Urine proteome of male LDL receptor-deficient mice on a Western diet, with or without proximal tubule megalin deletion [1-202 of 608]

Urine was collected from male mice lacking the LDL receptor and fed a Western diet. Some of these mice had megalin (Lrp2) deleted in renal proximal tubule cells by tamoxifen-induced Cre, and their littermates kept megalin. Megalin is an endocytic receptor on the proximal tubule brush border that reabsorbs filtered plasma proteins from the tubular fluid. This page pools both groups to show which proteins mouse urine contains.

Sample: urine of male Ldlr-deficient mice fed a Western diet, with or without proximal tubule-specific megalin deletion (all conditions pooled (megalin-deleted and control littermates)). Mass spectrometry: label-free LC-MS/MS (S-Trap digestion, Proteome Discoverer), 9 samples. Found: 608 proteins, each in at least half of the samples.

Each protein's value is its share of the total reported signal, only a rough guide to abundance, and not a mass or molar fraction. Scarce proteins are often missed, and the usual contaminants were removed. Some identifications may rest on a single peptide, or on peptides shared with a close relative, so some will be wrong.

rank,gene,accession,name,abundance (%),seen_in
1,Mup2,P11589,Major urinary protein 2,57,9/9
2,Lyz2,P08905,Lysozyme C-2,3.2,9/9
3,Mup1,P11588,Major urinary protein 1,3,9/9
4,Mup20,Q5FW60,Major urinary protein 20,2.8,9/9
5,B2m,P01887,Beta-2-microglobulin,2.4,9/9
6,Gc,P21614,Vitamin D-binding protein,2,9/9
7,Alb,P07724,Albumin,1.9,9/9
8,Serpinf1,P97298,Pigment epithelium-derived factor,1.6,9/9
9,Mup3,P04939,Major urinary protein 3,1.5,9/9
10,Hpx,Q91X72,Hemopexin,1.5,9/9
11,Gsn,P13020,Gelsolin,1.4,9/9
12,Cfb,P04186,Complement factor B,1,9/9
13,Rbp4,Q00724,Retinol-binding protein 4,0.95,9/9
14,Cst3,P21460,Cystatin-C,0.93,9/9
15,C3,P01027,Complement C3,0.9,9/9
16,Cfd,P03953,Complement factor D,0.78,9/9
17,Egf,P01132,Pro-epidermal growth factor,0.7,9/9
18,Apoa4,P06728,Apolipoprotein A-IV,0.65,9/9
19,Apoe,P08226,Apolipoprotein E,0.6,9/9
20,Ambp,Q07456,Protein AMBP,0.48,9/9
21,Lcn2,P11672,Neutrophil gelatinase-associated lipocalin,0.42,9/9
22,Leg1,Q8C6C9,Protein LEG1 homolog,0.42,9/9
23,Dnase1,P49183,Deoxyribonuclease-1,0.4,9/9
24,Agt,P11859,Angiotensinogen,0.39,9/9
25,Umod,Q91X17,Uromodulin,0.39,9/9
26,Mep1a,P28825,Meprin A subunit alpha,0.38,9/9
27,Klk1,P15947,Kallikrein-1,0.37,9/9
28,Amy1,P00687,Alpha-amylase 1,0.34,9/9
29,Tf,Q921I1,Serotransferrin,0.33,9/9
30,Ptgds,O09114,Prostaglandin-H2 D-isomerase,0.32,9/9
31,Reg1,P43137,Lithostathine-1,0.3,7/9
32,Tcn2,O88968,Transcobalamin-2,0.29,9/9
33,Gm2a,Q60648,Ganglioside GM2 activator,0.27,9/9
34,Serpina1d,Q00897,Alpha-1-antitrypsin 1-4,0.26,9/9
35,Ahsg,P29699,Alpha-2-HS-glycoprotein,0.26,9/9
36,Napsa,O09043,Napsin-A,0.25,9/9
37,Spink1,P09036,Serine protease inhibitor Kazal-type 1,0.24,9/9
38,Itih1,Q61702,Inter-alpha-trypsin inhibitor heavy chain H1,0.23,9/9
39,Mup4,P11590,Major urinary protein 4,0.23,9/9
40,Igkc,P01837,Immunoglobulin kappa constant,0.22,9/9
41,Igfbp4,P47879,Insulin-like growth factor-binding protein 4,0.22,6/9
42,Qsox1,Q8BND5,Sulfhydryl oxidase 1,0.22,9/9
43,Ltf,P08071,Lactotransferrin,0.21,9/9
44,Reg3b,P35230,Regenerating islet-derived protein 3-beta,0.21,8/9
45,Guca2b,O09051,Guanylate cyclase activator 2B,0.19,9/9
46,Apoh,Q01339,Beta-2-glycoprotein 1,0.18,9/9
47,Thbs4,Q9Z1T2,Thrombospondin-4,0.18,9/9
48,Col18a1,P39061,Collagen alpha-1(XVIII) chain,0.17,8/9
49,Clu,Q06890,Clusterin,0.17,9/9
50,Obp1a,Q9D3H2,Odorant-binding protein 1a,0.16,9/9
51,C4b,P01029,Complement C4-B,0.15,9/9
52,Ppia,P17742,Peptidyl-prolyl cis-trans isomerase A,0.15,9/9
53,Ttr,P07309,Transthyretin,0.14,9/9
54,C8g,Q8VCG4,Complement component C8 gamma chain,0.14,8/9
55,Itih3,Q61704,Inter-alpha-trypsin inhibitor heavy chain H3,0.12,7/9
56,Apoa1,Q00623,Apolipoprotein A-I,0.12,9/9
57,Dpt,Q9QZZ6,Dermatopontin,0.11,8/9
58,Orm1,Q60590,Alpha-1-acid glycoprotein 1,0.11,9/9
59,Rnase4,Q9JJH1,Ribonuclease 4,0.1,9/9
60,Cotl1,Q9CQI6,Coactosin-like protein,0.096,9/9
61,Angptl3,Q9R182,Angiopoietin-related protein 3,0.096,8/9
62,Lgals3,P16110,Galectin-3,0.095,9/9
63,Rps27a,P62983,Ubiquitin-ribosomal protein eS31 fusion protein,0.094,9/9
64,Pfn1,P62962,Profilin-1,0.089,9/9
65,Gpx3,P46412,Glutathione peroxidase 3,0.087,9/9
66,Obp1b,A2AEP0,Odorant-binding protein 1b,0.087,9/9
67,Col5a1,O88207,Collagen alpha-1(V) chain,0.087,9/9
68,Fn1,P11276,Fibronectin,0.083,9/9
69,P01631,P01631,Ig kappa chain V-II region 26-10,0.081,9/9
70,Serpina1a,P07758,Alpha-1-antitrypsin 1-1,0.079,9/9
71,Itih4,A6X935,"Inter alpha-trypsin inhibitor, heavy chain 4",0.078,9/9
72,Hspg2,Q05793,Basement membrane-specific heparan sulfate proteoglycan core protein,0.076,9/9
73,Amy2a5,P00688,Pancreatic alpha-amylase 2a5,0.074,9/9
74,Chil3,O35744,Chitinase-like protein 3,0.07,8/9
75,Ctsb,P10605,Cathepsin B,0.07,9/9
76,Serpinc1,P32261,Antithrombin-III,0.069,9/9
77,Sod1,P08228,Superoxide dismutase [Cu-Zn],0.068,9/9
78,Ppic,P30412,Peptidyl-prolyl cis-trans isomerase C,0.064,9/9
79,Kng1,O08677,Kininogen-1,0.063,9/9
80,Reg3g,O09049,Regenerating islet-derived protein 3-gamma,0.063,8/9
81,Apom,Q9Z1R3,Apolipoprotein M,0.061,9/9
82,Hp,Q61646,Haptoglobin,0.061,9/9
83,Actb,P60710,"Actin, cytoplasmic 1",0.058,9/9
84,Igfbp6,P47880,Insulin-like growth factor-binding protein 6,0.057,8/9
85,Serpinf2,Q61247,Alpha-2-antiplasmin,0.052,9/9
86,Ca1,P13634,Carbonic anhydrase 1,0.051,9/9
87,Gkn1,Q9CR36,Gastrokine-1,0.051,9/9
88,Selenop,P70274,Selenoprotein P,0.051,9/9
89,Npc2,Q9Z0J0,NPC intracellular cholesterol transporter 2,0.049,9/9
90,Cd5l,Q9QWK4,CD5 antigen-like,0.047,8/9
91,Chi3l1,Q61362,Chitinase-3-like protein 1,0.045,9/9
92,Serpina3k,P07759,Serine protease inhibitor A3K,0.044,9/9
93,S100a9,P31725,Protein S100-A9,0.044,9/9
94,Clca1,Q9D7Z6,Calcium-activated chloride channel regulator 1,0.043,9/9
95,Mup17,B5X0G2,Major urinary protein 17,0.042,9/9
96,Ngp,O08692,Neutrophilic granule protein,0.042,9/9
97,Retnla,Q9EP95,Resistin-like alpha,0.04,8/9
98,Ogn,Q62000,Mimecan,0.04,9/9
99,Cdh2,P15116,Cadherin-2,0.037,8/9
100,Col15a1,O35206,Collagen alpha-1(XV) chain,0.036,9/9
101,Cdh1,P09803,Cadherin-1,0.036,9/9
102,Cfh,P06909,Complement factor H,0.035,7/9
103,Scgb1a1,Q06318,Uteroglobin,0.035,7/9
104,Fbln5,Q9WVH9,Fibulin-5,0.034,9/9
105,Hexb,P20060,Beta-hexosaminidase subunit beta,0.034,9/9
106,Oaf,Q8QZR4,Out at first protein homolog,0.033,9/9
107,Cela1,Q91X79,Chymotrypsin-like elastase family member 1,0.033,9/9
108,Prdx5,P99029,"Peroxiredoxin-5, mitochondrial",0.033,9/9
109,Dag1,Q62165,Dystroglycan 1,0.033,9/9
110,Coch,Q62507,Cochlin,0.032,7/9
111,Serping1,P97290,Plasma protease C1 inhibitor,0.032,9/9
112,H2-Q10,P01898,"H-2 class I histocompatibility antigen, Q10 alpha chain",0.032,9/9
113,Dbi,P31786,Acyl-CoA-binding protein,0.032,9/9
114,Spon2,Q8BMS2,Spondin-2,0.032,9/9
115,Akr1a1,Q9JII6,Aldo-keto reductase family 1 member A1,0.031,9/9
116,Myoc,O70624,Myocilin,0.031,8/9
117,Azgp1,Q64726,Zinc-alpha-2-glycoprotein,0.03,7/9
118,Fabp2,P55050,"Fatty acid-binding protein, intestinal",0.029,8/9
119,Chad,O55226,Chondroadherin,0.028,9/9
120,Fabp1,P12710,"Fatty acid-binding protein, liver",0.028,7/9
121,Lum,P51885,Lumican,0.028,9/9
122,Serpina1b,P22599,Alpha-1-antitrypsin 1-2,0.026,9/9
123,Serpina3n,Q91WP6,Serine protease inhibitor A3N,0.026,9/9
124,Zg16,Q8K0C5,Zymogen granule membrane protein 16,0.026,8/9
125,Selenbp1,P17563,Methanethiol oxidase,0.025,9/9
126,Rarres2,Q9DD06,Retinoic acid receptor responder protein 2,0.024,8/9
127,Msln,Q61468,Mesothelin,0.024,7/9
128,Lman2,Q9DBH5,Vesicular integral-membrane protein VIP36,0.024,9/9
129,Ctrb1,Q9CR35,Chymotrypsinogen B,0.024,9/9
130,Cela2a,P05208,Chymotrypsin-like elastase family member 2A,0.023,9/9
131,Sod3,O09164,Extracellular superoxide dismutase [Cu-Zn],0.023,9/9
132,Lgals1,P16045,Galectin-1,0.023,7/9
133,Fga,E9PV24,Fibrinogen alpha chain,0.023,9/9
134,Igkv6-17,P01633,Immunoglobulin kappa chain variable 6-17,0.022,9/9
135,Mup5,P11591,Major urinary protein 5,0.022,9/9
136,Igfbp5,Q07079,Insulin-like growth factor-binding protein 5,0.022,6/9
137,Ly86,O88188,Lymphocyte antigen 86,0.021,9/9
138,Blvrb,Q923D2,Flavin reductase (NADPH),0.021,9/9
139,Serpind1,P49182,Heparin cofactor 2,0.02,9/9
140,Atox1,O08997,Copper transport protein ATOX1,0.02,9/9
141,Serpina1e,Q00898,Alpha-1-antitrypsin 1-5,0.02,8/9
142,Col11a1,Q61245,Collagen alpha-1(XI) chain,0.02,9/9
143,Ctsl,P06797,Procathepsin L,0.02,9/9
144,Lyve1,Q8BHC0,Lymphatic vessel endothelial hyaluronic acid receptor 1,0.019,9/9
145,Igkv12-41,P01635,Immunoglobulin kappa chain variable 12-41,0.019,9/9
146,Pdzk1,Q9JIL4,Na(+)/H(+) exchange regulatory cofactor NHE-RF3,0.019,9/9
147,Spp1,P10923,Osteopontin,0.019,9/9
148,Igfbp7,Q61581,Insulin-like growth factor-binding protein 7,0.019,9/9
149,Ctsa,P16675,Lysosomal protective protein,0.018,9/9
150,Igfbp2,P47877,Insulin-like growth factor-binding protein 2,0.018,6/9
151,Psap,Q61207,Prosaposin,0.018,9/9
152,Ces1c,P23953,Carboxylesterase 1C,0.017,9/9
153,Apof,Q91V80,Apolipoprotein F,0.017,8/9
154,Fam3c,Q91VU0,Protein FAM3C,0.017,8/9
155,Col12a1,Q60847,Collagen alpha-1(XII) chain,0.016,9/9
156,F2,P19221,Prothrombin,0.016,9/9
157,Thbs1,P35441,Thrombospondin-1,0.016,9/9
158,Ggt1,Q60928,Glutathione hydrolase 1 proenzyme,0.016,9/9
159,Mep1b,Q61847,Meprin A subunit beta,0.015,9/9
160,Cstb,Q62426,Cystatin-B,0.015,9/9
161,Cdh13,Q9WTR5,Cadherin-13,0.015,8/9
162,Nbl1,Q61477,Neuroblastoma suppressor of tumorigenicity 1,0.014,6/9
163,P01636,P01636,Ig kappa chain V-V region MOPC 149,0.014,8/9
164,C2,P21180,Complement C2,0.013,7/9
165,Spp2,Q8K1I3,Secreted phosphoprotein 24,0.013,7/9
166,Krt19,P19001,"Keratin, type I cytoskeletal 19",0.013,8/9
167,Bpifa2,P07743,BPI fold-containing family A member 2,0.013,8/9
168,Tgfbi,P82198,Transforming growth factor-beta-induced protein ig-h3,0.013,9/9
169,Serpinb6,Q60854,Serpin B6,0.013,8/9
170,Obp2a,Q8K1H9,Odorant-binding protein 2a,0.013,9/9
171,Colec12,Q8K4Q8,Collectin-12,0.013,7/9
172,Serpinb1a,Q9D154,Leukocyte elastase inhibitor A,0.013,9/9
173,Plg,P20918,Plasminogen,0.013,9/9
174,Rnaset2b,C0HKG6,Ribonuclease T2-B,0.013,9/9
175,Sparc,P07214,SPARC,0.012,8/9
176,Hrg,Q9ESB3,Histidine-rich glycoprotein,0.012,7/9
177,Cp,Q61147,Ceruloplasmin,0.012,9/9
178,Anpep,P97449,Aminopeptidase N,0.012,9/9
179,Cpb2,Q9JHH6,Carboxypeptidase B2,0.012,8/9
180,Cela3b,Q9CQ52,Chymotrypsin-like elastase family member 3B,0.012,8/9
181,Gapdh,P16858,Glyceraldehyde-3-phosphate dehydrogenase,0.012,8/9
182,Vcam1,P29533,Vascular cell adhesion protein 1,0.012,9/9
183,Man1a1,P45700,"Mannosyl-oligosaccharide 1,2-alpha-mannosidase IA",0.012,9/9
184,B4galt1,P15535,"Beta-1,4-galactosyltransferase 1",0.011,6/9
185,Qpct,Q9CYK2,Glutaminyl-peptide cyclotransferase,0.011,8/9
186,Adamts1,P97857,A disintegrin and metalloproteinase with thrombospondin motifs 1,0.011,7/9
187,Nid2,O88322,Nidogen-2,0.011,8/9
188,Cfl1,P18760,Cofilin-1,0.011,8/9
189,Fabp5,Q05816,Fatty acid-binding protein 5,0.011,8/9
190,Cfi,Q61129,Complement factor I,0.011,9/9
191,Glb1,P23780,Beta-galactosidase,0.011,9/9
192,Pros1,Q08761,Vitamin K-dependent protein S,0.011,9/9
193,Tpt1,P63028,Translationally-controlled tumor protein,0.01,7/9
194,Retn,Q99P87,Resistin,0.01,8/9
195,Aldob,Q91Y97,Fructose-bisphosphate aldolase B,0.01,9/9
196,Plau,P06869,Urokinase-type plasminogen activator,0.01,9/9
197,P01680,P01680,Ig kappa chain V-IV region S107B,0.0099,7/9
198,Nid1,P10493,Nidogen-1,0.0097,9/9
199,Ezr,P26040,Ezrin,0.0097,9/9
200,P01727,P01727,Ig lambda-1 chain V region S43,0.0095,8/9
201,Col1a1,P11087,Collagen alpha-1(I) chain,0.0094,9/9
202,Col1a2,Q01149,Collagen alpha-2(I) chain,0.0094,8/9

Values are each protein's share of total urine protein intensity, not absolute amounts. Major urinary proteins, especially Mup2, top the list, as expected for male mouse urine. Many small filtered plasma proteins that are known megalin ligands rank high, including beta-2-microglobulin, vitamin D-binding protein, retinol-binding protein 4, cystatin C and AMBP, alongside kidney-derived uromodulin, kallikrein-1 and EGF. Because the pool includes megalin-deleted mice, the shares of these tubular-reabsorption ligands are likely higher than in normal mouse urine.